rpl34 (60S ribosomal protein L34), Xenopus tropicalis [A0A803KIT3]

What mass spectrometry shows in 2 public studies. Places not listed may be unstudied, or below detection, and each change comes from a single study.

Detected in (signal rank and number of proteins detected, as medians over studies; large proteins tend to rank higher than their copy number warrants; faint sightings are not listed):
back skin  #140 of 2100 (1 study)
toe tip with claw  #450 of 2100 (1 study)
toe tip  #590 of 2300 (1 study)
embryo  #560 of 1900 (1 study)

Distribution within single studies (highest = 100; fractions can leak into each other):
back skin 100, toe tip with claw 22, toe tip 14

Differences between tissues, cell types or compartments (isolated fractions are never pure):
clawless outer toe tips vs back skin [Xenopus tropicalis]: 6.5× lower (n=3)
clawed inner toe tips vs back skin [Xenopus tropicalis]: 4.3× lower (n=3)